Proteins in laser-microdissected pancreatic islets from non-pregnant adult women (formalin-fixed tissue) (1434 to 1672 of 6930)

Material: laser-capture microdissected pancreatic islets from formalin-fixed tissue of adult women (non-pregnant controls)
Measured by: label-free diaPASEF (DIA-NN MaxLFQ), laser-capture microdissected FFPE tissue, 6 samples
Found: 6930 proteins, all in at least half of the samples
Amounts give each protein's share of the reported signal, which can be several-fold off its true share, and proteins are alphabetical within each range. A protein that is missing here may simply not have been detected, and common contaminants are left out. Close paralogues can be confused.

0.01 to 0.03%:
ABCC8 ATP-binding cassette sub-family C member 8
ACADS Short-chain specific acyl-CoA dehydrogenase, mitochondrial
ADSS2 Adenylosuccinate synthetase isozyme 2
AFDN Afadin
AKR1C3 Aldo-keto reductase family 1 member C3
AKR7A3 Aldo-keto reductase family 7 member A3
ALG5 Dolichyl-phosphate beta-glucosyltransferase
AP1M1 AP-1 complex subunit mu-1
AP2A2 AP-2 complex subunit alpha-2
APOH Beta-2-glycoprotein 1
ARPC5L Actin-related protein 2/3 complex subunit 5-like protein
ASL Argininosuccinate lyase
ATL3 Atlastin-3
ATP5IF1 ATPase inhibitor, mitochondrial
ATP6V1C1 V-type proton ATPase subunit C 1
B4GAT1 Beta-1,4-glucuronyltransferase 1
BCLAF1 Bcl-2-associated transcription factor 1
BPNT1 3'(2'),5'-bisphosphate nucleotidase 1
BRI3BP BRI3-binding protein
BSG Basigin
CAD Multifunctional protein CAD
CAPRIN1 Caprin-1
CCAR1 Cell division cycle and apoptosis regulator protein 1
CCS Copper chaperone for superoxide dismutase
CD2AP CD2-associated protein
CD47 Leukocyte surface antigen CD47
CDC37 Hsp90 co-chaperone Cdc37
CDS2 Phosphatidate cytidylyltransferase 2
CELF3 CUGBP Elav-like family member 3
CHID1 Chitinase domain-containing protein 1
CLINT1 Clathrin interactor 1
COPS4 COP9 signalosome complex subunit 4
COPS7A COP9 signalosome complex subunit 7a
COQ8A Atypical kinase COQ8A, mitochondrial
CPSF6 Cleavage and polyadenylation specificity factor subunit 6
CTSG Cathepsin G
DCDC1 Doublecortin domain-containing protein 1
DDX21 Nucleolar RNA helicase 2
DDX23 Probable ATP-dependent RNA helicase DDX23
DERA Deoxyribose-phosphate aldolase
DHX30 ATP-dependent RNA helicase DHX30
DNAJB11 DnaJ homolog subfamily B member 11
DPP3 Dipeptidyl peptidase 3
DR1 Protein Dr1
DUSP3 Dual specificity protein phosphatase 3
ECHDC1 Ethylmalonyl-CoA decarboxylase
EFTUD2 116 kDa U5 small nuclear ribonucleoprotein component
ELMOD2 ELMO domain-containing protein 2
ELOB Elongin-B
EMC1 ER membrane protein complex subunit 1
ENPP4 Bis(5'-adenosyl)-triphosphatase ENPP4
ENTPD3 Ectonucleoside triphosphate diphosphohydrolase 3
EPS8L2 Epidermal growth factor receptor kinase substrate 8-like protein 2
ERAP1 Endoplasmic reticulum aminopeptidase 1
ERI3 ERI1 exoribonuclease 3
ERLEC1 Endoplasmic reticulum lectin 1
FDPS Farnesyl pyrophosphate synthase
FIS1 Mitochondrial fission 1 protein
FKBP5 Peptidyl-prolyl cis-trans isomerase FKBP5
FN1 Fibronectin
FN3K Fructosamine-3-kinase
FUBP3 Far upstream element-binding protein 3
FUNDC2 FUN14 domain-containing protein 2
FXYD2 Sodium/potassium-transporting ATPase subunit gamma
G6PD Glucose-6-phosphate 1-dehydrogenase
GCA Grancalcin
GCH1 GTP cyclohydrolase 1
GMDS GDP-mannose 4,6 dehydratase
GMPPA Mannose-1-phosphate guanylyltransferase regulatory subunit alpha
GNG4 Guanine nucleotide-binding protein G(I)/G(S)/G(O) subunit gamma-4
GNS N-acetylglucosamine-6-sulfatase
GPX4 Phospholipid hydroperoxide glutathione peroxidase GPX4
HDGFL3 Hepatoma-derived growth factor-related protein 3
HIP1R Huntingtin-interacting protein 1-related protein
HPX Hemopexin
IDH3G Isocitrate dehydrogenase [NAD] subunit gamma, mitochondrial
ILKAP Integrin-linked kinase-associated serine/threonine phosphatase 2C
IPO7 Importin-7
ITGA1 Integrin alpha-1
KIF1A Kinesin-like protein KIF1A
KIF3B Kinesin-like protein KIF3B
KLC2 Kinesin light chain 2
LAMA2 Laminin subunit alpha-2
LYPLAL1 Lysophospholipase-like protein 1
LYSMD2 LysM and putative peptidoglycan-binding domain-containing protein 2
LYZ Lysozyme C
MAGOH/MAGOHB Protein mago nashi homolog
MAP2K1 Dual specificity mitogen-activated protein kinase kinase 1
MAT2A S-adenosylmethionine synthase isoform type-2
MGST3 Glutathione S-transferase 3, mitochondrial
MMAB Corrinoid adenosyltransferase MMAB
MOCS2 Molybdopterin synthase sulfur carrier subunit
MRPL17 Large ribosomal subunit protein bL17m
MRPS23 Small ribosomal subunit protein mS23
MT-ND2 NADH-ubiquinone oxidoreductase chain 2
MYO6 Unconventional myosin-VI
NAA15 N-alpha-acetyltransferase 15, NatA auxiliary subunit
NASP Nuclear autoantigenic sperm protein
NAXD ATP-dependent (S)-NAD(P)H-hydrate dehydratase
NAXE NAD(P)H-hydrate epimerase
NCEH1 Neutral cholesterol ester hydrolase 1
NDUFC2 NADH dehydrogenase [ubiquinone] 1 subunit C2
NOP58 Nucleolar protein 58
OAT Ornithine aminotransferase, mitochondrial
OXCT1 Succinyl-CoA:3-ketoacid coenzyme A transferase 1, mitochondrial
PALLD Palladin
PAPSS1 Bifunctional 3'-phosphoadenosine 5'-phosphosulfate synthase 1
PCYOX1L Prenylcysteine oxidase 1-like
PCYT2 Ethanolamine-phosphate cytidylyltransferase
PDAP1 28 kDa heat- and acid-stable phosphoprotein
PDK3 [Pyruvate dehydrogenase (acetyl-transferring)] kinase isozyme 3, mitochondrial
PFDN6 Prefoldin subunit 6
PHF5A PHD finger-like domain-containing protein 5A
PITHD1 PITH domain-containing protein 1
PLAA Phospholipase A-2-activating protein
PLVAP Plasmalemma vesicle-associated protein
PPM1A Protein phosphatase 1A
PPM1F Protein phosphatase 1F
PRPF6 Pre-mRNA-processing factor 6
PRPF8 Pre-mRNA-processing-splicing factor 8
PSAT1 Phosphoserine aminotransferase
PSMD7 26S proteasome non-ATPase regulatory subunit 7
PTPN23 Tyrosine-protein phosphatase non-receptor type 23
PYM1 Partner of Y14 and mago
RAB2B Ras-related protein Rab-2B
RAB35 Ras-related protein Rab-35
RAB4A Ras-related protein Rab-4A
RABAC1 Prenylated Rab acceptor protein 1
RANBP1 Ran-specific GTPase-activating protein
RBM4 RNA-binding protein 4
RBM8A RNA-binding protein 8A
RECQL ATP-dependent DNA helicase Q1
RHBDD2 Rhomboid domain-containing protein 2
RHEB GTP-binding protein Rheb
RMDN3 Regulator of microtubule dynamics protein 3
RPA1 Replication protein A 70 kDa DNA-binding subunit
RPS27L Ribosomal protein eS27-like
RRAGA Ras-related GTP-binding protein A
RSL1D1 Ribosomal L1 domain-containing protein 1
RTN1 Reticulon-1
S100A9 Protein S100-A9
SAFB2 Scaffold attachment factor B2
SAMHD1 Deoxynucleoside triphosphate triphosphohydrolase SAMHD1
SARDH Sarcosine dehydrogenase, mitochondrial
SCD5 Stearoyl-CoA desaturase 5
SCFD1 Sec1 family domain-containing protein 1
SCLY Selenocysteine lyase
SCP2 Sterol carrier protein 2
SDSL Serine dehydratase-like
SEC13 Protein SEC13 homolog
SEC24B Protein transport protein Sec24B
SEPTIN8 Septin-8
SF3B6 Splicing factor 3B subunit 6
SKIC3 Superkiller complex protein 3
SLC2A13 Proton myo-inositol cotransporter
SLC30A8 Proton-coupled zinc antiporter SLC30A8
SNX1 Sorting nexin-1
SNX5 Sorting nexin-5
SRC Proto-oncogene tyrosine-protein kinase Src
SRP72 Signal recognition particle subunit SRP72
SRP9 Signal recognition particle 9 kDa protein
STAT3 Signal transducer and activator of transcription 3
STX12 Syntaxin-12
SUGT1 Protein SGT1 homolog
SUMF2 Inactive C-alpha-formylglycine-generating enzyme 2
SYCN Syncollin
SYNGR2 Synaptogyrin-2
TBCC Tubulin-specific chaperone C
TCAF2 TRPM8 channel-associated factor 2
TCEAL6 Transcription elongation factor A protein-like 6
TCERG1 Transcription elongation regulator 1
TF Serotransferrin
THYN1 Thymocyte nuclear protein 1
TIMM9 Mitochondrial import inner membrane translocase subunit Tim9
TK2 Thymidine kinase 2, mitochondrial
TMCO1 Calcium load-activated calcium channel
TMEM43 Transmembrane protein 43
TMSB4X Thymosin beta-4
TP53RK EKC/KEOPS complex subunit TP53RK
TSN Translin
TUBB2B Tubulin beta-2B chain
UBA6 Ubiquitin-like modifier-activating enzyme 6
UBAP2L Ubiquitin-associated protein 2-like
UFD1 Ubiquitin recognition factor in ER-associated degradation protein 1
VAT1L Synaptic vesicle membrane protein VAT-1 homolog-like
WDR77 Methylosome protein WDR77
YARS1 Tyrosine--tRNA ligase, cytoplasmic
YIPF4 Protein YIPF4
YKT6 Synaptobrevin homolog YKT6

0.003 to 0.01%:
ABI1 Abl interactor 1
ACAA1 3-ketoacyl-CoA thiolase, peroxisomal
ASS1 Argininosuccinate synthase
ATP13A1 Endoplasmic reticulum transmembrane helix translocase
ATP6AP2 Renin receptor
CAST Calpastatin
CBX3 Chromobox protein homolog 3
CCDC90B Coiled-coil domain-containing protein 90B, mitochondrial
CHDH Choline dehydrogenase, mitochondrial
CLPP ATP-dependent Clp protease proteolytic subunit, mitochondrial
COG6 Conserved oligomeric Golgi complex subunit 6
COPS3 COP9 signalosome complex subunit 3
CRYBA2 Beta-crystallin A2
CUL3 Cullin-3
DHCR7 7-dehydrocholesterol reductase
EIF2B5 Translation initiation factor eIF2B subunit epsilon
EIPR1 EARP and GARP complex-interacting protein 1
ELP3 Elongator complex protein 3
FRY Protein furry homolog
FTO Alpha-ketoglutarate-dependent dioxygenase FTO
IPO4 Importin-4
IST1 IST1 homolog
MIA2 Melanoma inhibitory activity protein 2
MRPL41 Large ribosomal subunit protein mL41
MRPS2 Small ribosomal subunit protein uS2m
NARS2 Asparaginyl-tRNA synthetase
NISCH Nischarin
NTPCR Cancer-related nucleoside-triphosphatase
PAXX Protein PAXX
PBDC1 Protein PBDC1
PDCD5 Programmed cell death protein 5
PML Protein PML
PPP2R2A Serine/threonine-protein phosphatase 2A 55 kDa regulatory subunit B alpha isoform
PTPN11 Tyrosine-protein phosphatase non-receptor type 11
RAB5A Ras-related protein Rab-5A
RDX Radixin
RUFY1 RUN and FYVE domain-containing protein 1
SAE1 SUMO-activating enzyme subunit 1
SLC35B2 Adenosine 3'-phospho 5'-phosphosulfate transporter 1
SMARCC2 SWI/SNF complex subunit SMARCC2
SNTB2 Beta-2-syntrophin
TMEM192 Transmembrane protein 192
TMEM63C Osmosensitive cation channel TMEM63C
TTLL12 Tubulin--tyrosine ligase-like protein 12
TXNRD1 Thioredoxin reductase 1, cytoplasmic
UBTF Nucleolar transcription factor 1
UMPS Uridine 5'-monophosphate synthase
UROD Uroporphyrinogen decarboxylase
USP9X Ubiquitin carboxyl-terminal hydrolase 9X
XRN2 5'-3' exoribonuclease 2